**Transcriptional activator Myb (MYB) in Homo sapiens**

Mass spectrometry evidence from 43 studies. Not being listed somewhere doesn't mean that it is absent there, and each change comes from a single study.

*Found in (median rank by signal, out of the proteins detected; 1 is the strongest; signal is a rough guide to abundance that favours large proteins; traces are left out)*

* peripheral blood AML blasts  #390 of 5500 (1 study)
* peripheral blood leukemia cells  #570 of 5500 (1 study)
* T-ALL cells  #1400 of 7500 (1 study)
* NALM-6 cells  #2100 of 8100 (1 study)
* MOLT-4 cells  #2300 of 5600 (2 studies, 1500 to 3100)
* mesenchymal stem cells  #2900 of 7500 (1 study)
* Kasumi-1 cells  #2100 of 3000 (1 study)
* adrenal gland  #3300 of 6300 (1 study)
* Jurkat cells  #3500 of 7000 (6 studies, 2400 to 6000)
* UT-7 cells  #3200 of 5900 (1 study)
* KBM-7 cells  #3900 of 7500 (1 study)
* THP-1 cells  #3600 of 6200 (2 studies, 3000 to 4200)
* OCI-AML5 cells  #3700 of 5900 (1 study)
* U-937 cells  #3900 of 6500 (2 studies, 3900 to 4000)
* ML-2 cells  #3800 of 5800 (1 study)
* AML cells  #3700 of 5700 (1 study)
* NB4 cells  #3900 of 6000 (1 study)
* RS4;11 cells  #3800 of 5800 (1 study)
* MM1 cells  #3900 of 5900 (1 study)
* K562 cells  #4000 of 6100 (4 studies, 3100 to 4900)
* PL-21 cells  #3800 of 5700 (1 study)
* MM6 cells  #3900 of 5900 (1 study)
* OCI-AML2 cells  #4100 of 6100 (1 study)
* Mono-Mac-6 cells  #4100 of 6000 (1 study)
* lymphoma cell lines  #5100 of 9100 (1 study)
* TEX cells  #4400 of 6800 (1 study)
* MV4-11 cells  #5700 of 8400 (2 studies, 4900 to 6400)

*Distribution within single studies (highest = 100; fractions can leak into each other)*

* haematopoietic and lymphoid cancer cell lines 100, soft tissue cancer cell lines 17, biliary tract cancer cell lines 13, bone cancer cell lines 11, down to thyroid cancer cells 7
* MCF7 cells 100, LCC2 cells 85, SK-BR-3 cells 50, HCC1954 cells 48, down to HCC1937 cells 33
* MCF7 cells 100, HCC1419 cells 79, T47D cells 60, HCC1143 cells 46, down to MDA-MB-157 cells 35

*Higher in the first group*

* FACS-sorted erythroid cells from in vitro differentiation of human CD34+ hematopoietic stem and progenitor cells | polychromatophilic stage vs late basophilic stage | 4.2× (n=4)
* human OCI-Ly8 diffuse large B cell lymphoma cells | DOT1L inhibitor plus EZH2 inhibitor vs DMSO | 1.9× (n=4)
* human THP-1 cells | Semliki Forest virus infection vs mock | 2.5× (n=4)

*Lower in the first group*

* chromatin fraction of human BLaER1 cells | 6 h after induction vs uninduced, both DMSO vehicle | quantified only in 0 h DMSO (n=3)
* chromatin fraction of human BLaER1 cells | 24 h after induction vs uninduced, both DMSO vehicle | quantified only in 0 h DMSO (n=3)
* CD34-positive hematopoietic stem cells from mobilized peripheral blood of healthy donors, expanded in vitro | 14 days on 2D polystyrene vs day 0 | 1.7× (n=4)
* human HL-60 acute myeloid leukemia cells | venetoclax-azacitidine resistant subline vs parental | 2× (n=4)
* human iPSC-derived cardiomyocytes | day 60 vs day 5 of maturation, cTnC D65A mutant | 3.8× (n=3)
* human Jurkat T cells | C646 (20 µM) vs DMSO | quantified only in DMSO (n=3)
* human MOLM-14 acute myeloid leukemia cells | 100 nM crenolanib vs DMSO control | 1.3× (n=3)
* human SW1222 colorectal cancer cells | hypoxia vs normoxia, both at pH 6.4 | 4.2× (n=3)
* human SW1222 colorectal cancer cells | acidic pH 6.4 vs pH 7.4, both in hypoxia | 3.4× (n=3)
* PMA-differentiated human THP-1 macrophages vs human THP-1 cells | PMA-differentiated M0 macrophages vs undifferentiated THP-1 monocytes | quantified only in THP-1 monocytes (n=3)

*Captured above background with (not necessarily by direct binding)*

* BirA fusion streptavidin pull-downs from human CTV-1 cells | PU.1-BirA vs NLS-BirA | 3× (n=3)
* RNA-binding protein pull-downs from human Jurkat T cells co-incubated with EVs from RBE cells | EV RNA-tagged pull-down vs control, 3 h co-incubation | quantified only in EV RNA 3 h (n=3)
* RNA-binding protein pull-downs from human Jurkat T cells co-incubated with EVs from RBE cells | EV RNA-tagged pull-down vs control, 5 h co-incubation | quantified only in EV RNA 5 h (n=3)
* ChIP pull-downs of crosslinked chromatin from human Jurkat cells | MYB ChIP vs IgG ChIP, both DMSO-treated | quantified only in DMSO MYB (n=4)
* ChIP pull-downs of crosslinked chromatin from human Jurkat cells | MYB ChIP vs IgG ChIP, both dTAG-treated | 9.8× (n=4)
* neutravidin pull-downs of biotinylated proteins from human NB4 cells expressing BirA ligase | C/EBPα p42-BirA vs BirA alone | 12× (n=8)
* neutravidin pull-downs of biotinylated proteins from human NB4 cells expressing BirA ligase | C/EBPα p30-BirA vs BirA alone | 12× (n=4)

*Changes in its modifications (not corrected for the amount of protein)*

* K442 acetylation (P10242): human JJN3 multiple myeloma cells | KANSL2 knockout vs wild type | 1.5× higher (n=4)
* K445 acetylation (P10242): human JJN3 multiple myeloma cells | KANSL2 knockout vs wild type | 1.6× higher (n=4)
* S532 phosphorylation (P10242): human BL-2 Burkitt lymphoma cells | 30 min anti-IgM stimulation vs unstimulated, both with DMSO solvent | 1.5× higher (n=2)
* S532 phosphorylation (P10242): human Jurkat T cells | activation for 18 h vs unstimulated | 1.6× higher (n=3)
* S599 phosphorylation (P10242): human BL-2 Burkitt lymphoma cells | 30 min anti-IgM stimulation vs unstimulated, both with DMSO solvent | 1.3× lower (n=2)
* S685 phosphorylation (F8W8G5): human skin-derived mast cells cultured from skin | SCF (8 min) vs untreated | 1.6× lower (n=3)
* S685 phosphorylation (F8W8G5): human skin-derived mast cells cultured from foreskin tissue | SCF (8 min) vs untreated | 1.6× lower (n=3)